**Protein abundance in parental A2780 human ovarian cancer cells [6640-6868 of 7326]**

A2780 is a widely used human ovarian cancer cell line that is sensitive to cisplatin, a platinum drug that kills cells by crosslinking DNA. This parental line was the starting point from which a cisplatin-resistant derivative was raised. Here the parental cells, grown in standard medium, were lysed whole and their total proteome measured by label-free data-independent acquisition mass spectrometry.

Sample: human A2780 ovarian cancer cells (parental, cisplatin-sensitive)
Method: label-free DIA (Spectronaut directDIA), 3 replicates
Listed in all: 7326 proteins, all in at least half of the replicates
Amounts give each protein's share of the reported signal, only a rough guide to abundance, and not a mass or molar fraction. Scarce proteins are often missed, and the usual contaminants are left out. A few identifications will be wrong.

| rank | symbol | protein name | share (ppm) | detected in |
| --- | --- | --- | --- | --- |
| 6640 | MED13 | Mediator of RNA polymerase II transcription subunit 13 | 4.7 | 3/3 |
| 6641 | SEMA6A | Semaphorin-6A | 4.7 | 3/3 |
| 6642 | ATP6AP2 | Renin receptor | 4.7 | 3/3 |
| 6643 | MAPK7 | Mitogen-activated protein kinase 7 | 4.7 | 3/3 |
| 6644 | MVB12B | Multivesicular body subunit 12B | 4.7 | 3/3 |
| 6645 | LSM11 | U7 snRNA-associated Sm-like protein LSm11 | 4.7 | 3/3 |
| 6646 | TMEM126B | Complex I assembly factor TMEM126B, mitochondrial | 4.7 | 3/3 |
| 6647 | ZNF286B | Putative zinc finger protein 286B | 4.7 | 3/3 |
| 6648 | RNF187 | E3 ubiquitin-protein ligase RNF187 | 4.7 | 3/3 |
| 6649 | MYO19 | Unconventional myosin-XIX | 4.7 | 3/3 |
| 6650 | DHRS7B | Dehydrogenase/reductase SDR family member 7B | 4.7 | 3/3 |
| 6651 | RAB22A | Ras-related protein Rab-22A | 4.7 | 3/3 |
| 6652 | SEC11C | Signal peptidase complex catalytic subunit SEC11C | 4.7 | 3/3 |
| 6653 | MAPKAP1 | Target of rapamycin complex 2 subunit MAPKAP1 | 4.7 | 3/3 |
| 6654 | AXL | Tyrosine-protein kinase receptor UFO | 4.6 | 3/3 |
| 6655 | SLC39A7 | Zinc transporter SLC39A7 | 4.6 | 3/3 |
| 6656 | DOP1B | Protein DOP1B | 4.6 | 2/3 |
| 6657 | ALPL | Alkaline phosphatase, tissue-nonspecific isozyme | 4.6 | 2/3 |
| 6658 | SNAPC3 | snRNA-activating protein complex subunit 3 | 4.6 | 3/3 |
| 6659 | STON1 | Stonin-1 | 4.6 | 3/3 |
| 6660 | KPNA5 | Importin subunit alpha-6 | 4.6 | 3/3 |
| 6661 | MTFP1 | Mitochondrial fission process protein 1 | 4.6 | 3/3 |
| 6662 | TMCO6 | Transmembrane and coiled-coil domain-containing protein 6 | 4.6 | 3/3 |
| 6663 | TAF1C | TATA box-binding protein-associated factor RNA polymerase I subunit C | 4.6 | 3/3 |
| 6664 | MKRN3 | E3 ubiquitin-protein ligase makorin-3 | 4.6 | 3/3 |
| 6665 | CHPF2 | Chondroitin sulfate glucuronyltransferase | 4.6 | 3/3 |
| 6666 | STN1 | CST complex subunit STN1 | 4.6 | 3/3 |
| 6667 | SZT2 | KICSTOR complex protein SZT2 | 4.6 | 3/3 |
| 6668 | POLI | DNA polymerase iota | 4.6 | 3/3 |
| 6669 | IP6K1 | Inositol hexakisphosphate kinase 1 | 4.6 | 3/3 |
| 6670 | VAMP4 | Vesicle-associated membrane protein 4 | 4.6 | 3/3 |
| 6671 | LRRC1 | Leucine-rich repeat-containing protein 1 | 4.5 | 3/3 |
| 6672 | PTPMT1 | Phosphatidylglycerophosphatase and protein-tyrosine phosphatase 1 | 4.5 | 3/3 |
| 6673 | RNF149 | E3 ubiquitin-protein ligase RNF149 | 4.5 | 3/3 |
| 6674 | UBE3B | Ubiquitin-protein ligase E3B | 4.5 | 3/3 |
| 6675 | ORC1 | Origin recognition complex subunit 1 | 4.5 | 3/3 |
| 6676 | SPOP | Speckle-type POZ protein | 4.5 | 3/3 |
| 6677 | RCHY1 | RING finger and CHY zinc finger domain-containing protein 1 | 4.5 | 3/3 |
| 6678 | APPBP2 | Amyloid protein-binding protein 2 | 4.5 | 3/3 |
| 6679 | ZBED6 | Zinc finger BED domain-containing protein 6 | 4.5 | 3/3 |
| 6680 | SHE | SH2 domain-containing adapter protein E | 4.5 | 3/3 |
| 6681 | BRWD1 | Bromodomain and WD repeat-containing protein 1 | 4.5 | 3/3 |
| 6682 | AP1S3 | AP-1 complex subunit sigma-3 | 4.5 | 3/3 |
| 6683 | WDR89 | WD repeat-containing protein 89 | 4.5 | 3/3 |
| 6684 | NPAT | Protein NPAT | 4.5 | 2/3 |
| 6685 | SRF | Serum response factor | 4.5 | 3/3 |
| 6686 | GLIPR2 | Golgi-associated plant pathogenesis-related protein 1 | 4.4 | 3/3 |
| 6687 | CECR2 | Chromatin remodeling regulator CECR2 | 4.4 | 3/3 |
| 6688 | PRXL2B | Prostamide/prostaglandin F synthase | 4.4 | 3/3 |
| 6689 | NARF | Nuclear prelamin A recognition factor | 4.4 | 3/3 |
| 6690 | CASTOR1 | Cytosolic arginine sensor for mTORC1 subunit 1 | 4.4 | 3/3 |
| 6691 | RAB32 | Ras-related protein Rab-32 | 4.4 | 3/3 |
| 6692 | DIAPH2 | Protein diaphanous homolog 2 | 4.4 | 3/3 |
| 6693 | ZNF691 | Zinc finger protein 691 | 4.4 | 3/3 |
| 6694 | PHLDB3 | Pleckstrin homology-like domain family B member 3 | 4.4 | 3/3 |
| 6695 | RPS6KB2 | Ribosomal protein S6 kinase beta-2 | 4.4 | 3/3 |
| 6696 | KATNAL1 | Katanin p60 ATPase-containing subunit A-like 1 | 4.3 | 3/3 |
| 6697 | CUBN | Cubilin | 4.3 | 3/3 |
| 6698 | SMAD3 | Mothers against decapentaplegic homolog 3 | 4.3 | 3/3 |
| 6699 | SRGAP1 | SLIT-ROBO Rho GTPase-activating protein 1 | 4.3 | 3/3 |
| 6700 | POC1A | POC1 centriolar protein homolog A | 4.3 | 3/3 |
| 6701 | ZBTB7A | Zinc finger and BTB domain-containing protein 7A | 4.3 | 3/3 |
| 6702 | RECQL4 | ATP-dependent DNA helicase Q4 | 4.3 | 3/3 |
| 6703 | ZNF114 | Zinc finger protein 114 | 4.3 | 3/3 |
| 6704 | RECQL5 | ATP-dependent DNA helicase Q5 | 4.3 | 3/3 |
| 6705 | VCPKMT | Protein N-lysine methyltransferase METTL21D | 4.3 | 3/3 |
| 6706 | ZNF281 | Zinc finger protein 281 | 4.3 | 3/3 |
| 6707 | EEF2KMT | Protein-lysine N-methyltransferase EEF2KMT | 4.3 | 3/3 |
| 6708 | MTMR10 | Myotubularin-related protein 10 | 4.3 | 3/3 |
| 6709 | LSM5 | U6 snRNA-associated Sm-like protein LSm5 | 4.3 | 2/3 |
| 6710 | ZNF420 | Zinc finger protein 420 | 4.3 | 3/3 |
| 6711 | FUT8 | Alpha-(1,6)-fucosyltransferase | 4.3 | 3/3 |
| 6712 | LACTB | Serine beta-lactamase-like protein LACTB, mitochondrial | 4.3 | 3/3 |
| 6713 | TCEAL5/TCEAL3 | Transcription elongation factor A protein-like 5 | 4.3 | 3/3 |
| 6714 | WDR83 | WD repeat domain-containing protein 83 | 4.3 | 3/3 |
| 6715 | EPB41L3 | Band 4.1-like protein 3 | 4.3 | 3/3 |
| 6716 | PALM3 | Paralemmin-3 | 4.3 | 3/3 |
| 6717 | TAX1BP1 | Tax1-binding protein 1 | 4.3 | 3/3 |
| 6718 | NOMO1 | BOS complex subunit NOMO1 | 4.2 | 3/3 |
| 6719 | ATP11C | Phospholipid-transporting ATPase IG | 4.2 | 3/3 |
| 6720 | CAB39L | Calcium-binding protein 39-like | 4.2 | 3/3 |
| 6721 | ERMP1 | Endoplasmic reticulum metallopeptidase 1 | 4.2 | 3/3 |
| 6722 | ZNF670 | Zinc finger protein 670 | 4.2 | 3/3 |
| 6723 | CEP170B | Centrosomal protein of 170 kDa protein B | 4.2 | 3/3 |
| 6724 | LRP6 | Low-density lipoprotein receptor-related protein 6 | 4.2 | 3/3 |
| 6725 | NDFIP2 | NEDD4 family-interacting protein 2 | 4.2 | 3/3 |
| 6726 | EPC1 | Enhancer of polycomb homolog 1 | 4.2 | 3/3 |
| 6727 | CCDC8 | Coiled-coil domain-containing protein 8 | 4.2 | 3/3 |
| 6728 | SP2 | Transcription factor Sp2 | 4.2 | 3/3 |
| 6729 | FOXO3 | Forkhead box protein O3 | 4.2 | 3/3 |
| 6730 | DTWD2 | tRNA-uridine aminocarboxypropyltransferase 2 | 4.2 | 3/3 |
| 6731 | USE1 | Vesicle transport protein USE1 | 4.2 | 3/3 |
| 6732 | MPC2 | Mitochondrial pyruvate carrier 2 | 4.2 | 3/3 |
| 6733 | ERCC5 | DNA excision repair protein ERCC-5 | 4.2 | 3/3 |
| 6734 | CHD7 | Chromodomain-helicase-DNA-binding protein 7 | 4.2 | 3/3 |
| 6735 | PODXL | Podocalyxin | 4.2 | 2/3 |
| 6736 | HROB | Homologous recombination OB-fold protein | 4.2 | 3/3 |
| 6737 | KPTN | KICSTOR complex protein kaptin | 4.2 | 3/3 |
| 6738 | ANKRD26 | Ankyrin repeat domain-containing protein 26 | 4.2 | 3/3 |
| 6739 | FAM111B | Serine protease FAM111B | 4.2 | 3/3 |
| 6740 | DENND6A | Protein DENND6A | 4.1 | 3/3 |
| 6741 | USP38 | Ubiquitin carboxyl-terminal hydrolase 38 | 4.1 | 3/3 |
| 6742 | HSP90AA5P | Putative heat shock protein HSP 90-alpha A5 | 4.1 | 3/3 |
| 6743 | FAM161A | Protein FAM161A | 4.1 | 3/3 |
| 6744 | FNIP1 | Folliculin-interacting protein 1 | 4.1 | 3/3 |
| 6745 | TMT1B | Thiol S-methyltransferase TMT1B | 4.1 | 3/3 |
| 6746 | SPIRE1 | Protein spire homolog 1 | 4.1 | 3/3 |
| 6747 | LHPP | Phospholysine phosphohistidine inorganic pyrophosphate phosphatase | 4.1 | 3/3 |
| 6748 | ARHGEF17 | Rho guanine nucleotide exchange factor 17 | 4.1 | 3/3 |
| 6749 | AFTPH | Aftiphilin | 4.1 | 3/3 |
| 6750 | ZDHHC20 | Palmitoyltransferase ZDHHC20 | 4.1 | 3/3 |
| 6751 | PNMA8A | Paraneoplastic antigen-like protein 8A | 4.1 | 3/3 |
| 6752 | POMT2 | Protein O-mannosyl-transferase 2 | 4.1 | 3/3 |
| 6753 | MLXIP | MLX-interacting protein | 4.1 | 3/3 |
| 6754 | ZNF654 | Zinc finger protein 654 | 4.1 | 3/3 |
| 6755 | ECE1 | Endothelin-converting enzyme 1 | 4.1 | 3/3 |
| 6756 | DEGS1 | Sphingolipid delta(4)-desaturase DES1 | 4 | 3/3 |
| 6757 | RMDN2 | Regulator of microtubule dynamics protein 2 | 4 | 3/3 |
| 6758 | TRIM44 | Tripartite motif-containing protein 44 | 4 | 3/3 |
| 6759 | RASSF2 | Ras association domain-containing protein 2 | 4 | 3/3 |
| 6760 | RPA4 | Replication protein A 30 kDa subunit | 4 | 3/3 |
| 6761 | TEAD3 | Transcriptional enhancer factor TEF-5 | 4 | 2/3 |
| 6762 | N4BP2L2 | NEDD4-binding protein 2-like 2 | 4 | 3/3 |
| 6763 | ODF2 | Outer dense fiber protein 2 | 4 | 3/3 |
| 6764 | MAPKBP1 | Mitogen-activated protein kinase-binding protein 1 | 4 | 3/3 |
| 6765 | SDCCAG8 | Serologically defined colon cancer antigen 8 | 4 | 3/3 |
| 6766 | UBE3D | E3 ubiquitin-protein ligase E3D | 4 | 3/3 |
| 6767 | WDSUB1 | WD repeat, SAM and U-box domain-containing protein 1 | 4 | 3/3 |
| 6768 | GK | Glycerol kinase | 4 | 3/3 |
| 6769 | MFGE8 | Lactadherin | 4 | 3/3 |
| 6770 | NR6A1 | Nuclear receptor subfamily 6 group A member 1 | 4 | 3/3 |
| 6771 | GOLGA1 | Golgin subfamily A member 1 | 4 | 3/3 |
| 6772 | ESRRG | Estrogen-related receptor gamma | 4 | 3/3 |
| 6773 | SCAI | Protein SCAI | 4 | 3/3 |
| 6774 | ZNF532 | Zinc finger protein 532 | 4 | 3/3 |
| 6775 | RASA2 | Ras GTPase-activating protein 2 | 4 | 3/3 |
| 6776 | CCNE1 | G1/S-specific cyclin-E1 | 4 | 3/3 |
| 6777 | SDHAF2 | Succinate dehydrogenase assembly factor 2, mitochondrial | 4 | 3/3 |
| 6778 | KLHDC2 | Kelch domain-containing protein 2 | 4 | 3/3 |
| 6779 | SECISBP2 | Selenocysteine insertion sequence-binding protein 2 | 4 | 3/3 |
| 6780 | LRRC4B | Leucine-rich repeat-containing protein 4B | 4 | 3/3 |
| 6781 | STIM2 | Stromal interaction molecule 2 | 3.9 | 3/3 |
| 6782 | DIXDC1 | Dixin | 3.9 | 3/3 |
| 6783 | ALG11 | GDP-Man:Man(3)GlcNAc(2)-PP-Dol alpha-1,2-mannosyltransferase | 3.9 | 3/3 |
| 6784 | FBXL20 | F-box/LRR-repeat protein 20 | 3.9 | 3/3 |
| 6785 | FAM107B | Protein FAM107B | 3.9 | 3/3 |
| 6786 | SRSF8 | Serine/arginine-rich splicing factor 8 | 3.9 | 3/3 |
| 6787 | BARD1 | BRCA1-associated RING domain protein 1 | 3.9 | 3/3 |
| 6788 | CTNNBIP1 | Beta-catenin-interacting protein 1 | 3.9 | 3/3 |
| 6789 | APC | Adenomatous polyposis coli protein | 3.9 | 3/3 |
| 6790 | NPHP3 | Nephrocystin-3 | 3.9 | 3/3 |
| 6791 | DCUN1D3 | DCN1-like protein 3 | 3.9 | 3/3 |
| 6792 | TRIB3 | Tribbles homolog 3 | 3.9 | 3/3 |
| 6793 | RNF135 | E3 ubiquitin-protein ligase RNF135 | 3.9 | 3/3 |
| 6794 | ARHGAP21 | Rho GTPase-activating protein 21 | 3.9 | 3/3 |
| 6795 | SOX12 | Transcription factor SOX-12 | 3.9 | 3/3 |
| 6796 | ANO6 | Anoctamin-6 | 3.9 | 3/3 |
| 6797 | PHF19 | PHD finger protein 19 | 3.9 | 3/3 |
| 6798 | EVL | Ena/VASP-like protein | 3.9 | 3/3 |
| 6799 | GSTM4 | Glutathione S-transferase Mu 4 | 3.9 | 3/3 |
| 6800 | SPIDR | DNA repair-scaffolding protein | 3.9 | 3/3 |
| 6801 | KLHL7 | Kelch-like protein 7 | 3.8 | 3/3 |
| 6802 | AP5S1 | AP-5 complex subunit sigma-1 | 3.8 | 3/3 |
| 6803 | NEK4 | Serine/threonine-protein kinase Nek4 | 3.8 | 3/3 |
| 6804 | ELFN1 | Protein ELFN1 | 3.8 | 3/3 |
| 6805 | PTPRA | Receptor-type tyrosine-protein phosphatase alpha | 3.8 | 3/3 |
| 6806 | STK36 | Serine/threonine-protein kinase 36 | 3.8 | 3/3 |
| 6807 | KLHL26 | Kelch-like protein 26 | 3.8 | 3/3 |
| 6808 | SLC20A2 | Sodium-dependent phosphate transporter 2 | 3.8 | 3/3 |
| 6809 | GMIP | GEM-interacting protein | 3.8 | 3/3 |
| 6810 | IFT46 | Intraflagellar transport protein 46 homolog | 3.8 | 3/3 |
| 6811 | CEP63 | Centrosomal protein of 63 kDa | 3.8 | 3/3 |
| 6812 | DYNC2I1 | Cytoplasmic dynein 2 intermediate chain 1 | 3.8 | 3/3 |
| 6813 | FAM171B | Protein FAM171B | 3.8 | 3/3 |
| 6814 | TRMT10A | tRNA methyltransferase 10 homolog A | 3.8 | 3/3 |
| 6815 | NMT2 | Glycylpeptide N-tetradecanoyltransferase 2 | 3.8 | 3/3 |
| 6816 | PPP1R11 | E3 ubiquitin-protein ligase PPP1R11 | 3.8 | 3/3 |
| 6817 | ITGA11 | Integrin alpha-11 | 3.7 | 3/3 |
| 6818 | JMJD4 | 2-oxoglutarate and iron-dependent oxygenase JMJD4 | 3.7 | 3/3 |
| 6819 | RASSF7 | Ras association domain-containing protein 7 | 3.7 | 3/3 |
| 6820 | SLC38A10 | Solute carrier family 38 member 10 | 3.7 | 3/3 |
| 6821 | YIF1A | Protein YIF1A | 3.7 | 3/3 |
| 6822 | TOPORS | E3 ubiquitin-protein ligase Topors | 3.7 | 3/3 |
| 6823 | PROSER1 | Proline and serine-rich protein 1 | 3.7 | 3/3 |
| 6824 | TEX15 | Testis-expressed protein 15 | 3.7 | 2/3 |
| 6825 | CAMK1D | Calcium/calmodulin-dependent protein kinase type 1D | 3.7 | 3/3 |
| 6826 | XXYLT1 | Xyloside xylosyltransferase 1 | 3.7 | 3/3 |
| 6827 | NDN | Necdin | 3.7 | 3/3 |
| 6828 | KLHL20 | Kelch-like protein 20 | 3.7 | 3/3 |
| 6829 | PEX16 | Peroxisomal membrane protein PEX16 | 3.7 | 3/3 |
| 6830 | SLC25A52/SLC25A51 | Mitochondrial nicotinamide adenine dinucleotide transporter SLC25A52 | 3.7 | 3/3 |
| 6831 | BCOR | BCL-6 corepressor | 3.7 | 3/3 |
| 6832 | BRPF3 | Bromodomain and PHD finger-containing protein 3 | 3.7 | 3/3 |
| 6833 | TTC39A | Tetratricopeptide repeat protein 39A | 3.7 | 3/3 |
| 6834 | DYNC2LI1 | Cytoplasmic dynein 2 light intermediate chain 1 | 3.7 | 3/3 |
| 6835 | NUDT6 | Nucleoside diphosphate-linked moiety X motif 6 | 3.6 | 3/3 |
| 6836 | COL1A2 | Collagen alpha-2(I) chain | 3.6 | 3/3 |
| 6837 | NACC2 | Nucleus accumbens-associated protein 2 | 3.6 | 3/3 |
| 6838 | C15orf39 | Uncharacterized protein C15orf39 | 3.6 | 3/3 |
| 6839 | DYNLT3 | Dynein light chain Tctex-type 3 | 3.6 | 3/3 |
| 6840 | ISL1 | Insulin gene enhancer protein ISL-1 | 3.6 | 3/3 |
| 6841 | COP1 | E3 ubiquitin-protein ligase COP1 | 3.6 | 3/3 |
| 6842 | R3HDM4 | R3H domain-containing protein 4 | 3.6 | 3/3 |
| 6843 | TEDC2 | Tubulin epsilon and delta complex protein 2 | 3.6 | 3/3 |
| 6844 | PITX1 | Pituitary homeobox 1 | 3.6 | 3/3 |
| 6845 | MTM1 | Myotubularin | 3.6 | 3/3 |
| 6846 | ZFHX4 | Zinc finger homeobox protein 4 | 3.6 | 3/3 |
| 6847 | ARG2 | Arginase-2, mitochondrial | 3.6 | 2/3 |
| 6848 | ZBTB11 | Zinc finger and BTB domain-containing protein 11 | 3.6 | 3/3 |
| 6849 | CENPC | Centromere protein C | 3.6 | 3/3 |
| 6850 | VEZF1 | Vascular endothelial zinc finger 1 | 3.6 | 3/3 |
| 6851 | PCYT1B | Choline-phosphate cytidylyltransferase B | 3.6 | 3/3 |
| 6852 | NFX1 | Transcriptional repressor NF-X1 | 3.6 | 3/3 |
| 6853 | TXNDC15 | Thioredoxin domain-containing protein 15 | 3.5 | 3/3 |
| 6854 | RNF169 | E3 ubiquitin-protein ligase RNF169 | 3.5 | 3/3 |
| 6855 | GALC | Galactocerebrosidase | 3.5 | 3/3 |
| 6856 | ZNF3 | Zinc finger protein 3 | 3.5 | 3/3 |
| 6857 | C6orf47 | Uncharacterized protein C6orf47 | 3.5 | 3/3 |
| 6858 | ENDOD1 | Endonuclease domain-containing 1 protein | 3.5 | 3/3 |
| 6859 | TUFT1 | Tuftelin | 3.5 | 3/3 |
| 6860 | EPG5 | Ectopic P granules protein 5 homolog | 3.5 | 3/3 |
| 6861 | PLXDC2 | Plexin domain-containing protein 2 | 3.5 | 3/3 |
| 6862 | LRRC17 | Leucine-rich repeat-containing protein 17 | 3.5 | 2/3 |
| 6863 | VGLL4 | Transcription cofactor vestigial-like protein 4 | 3.5 | 3/3 |
| 6864 | BAK1 | Bcl-2 homologous antagonist/killer | 3.5 | 3/3 |
| 6865 | MLF1 | Myeloid leukemia factor 1 | 3.5 | 3/3 |
| 6866 | ABHD4 | (Lyso)-N-acylphosphatidylethanolamine lipase | 3.5 | 3/3 |
| 6867 | CYB5R4 | Cytochrome b5 reductase 4 | 3.5 | 3/3 |
| 6868 | STK17B | Serine/threonine-protein kinase 17B | 3.5 | 3/3 |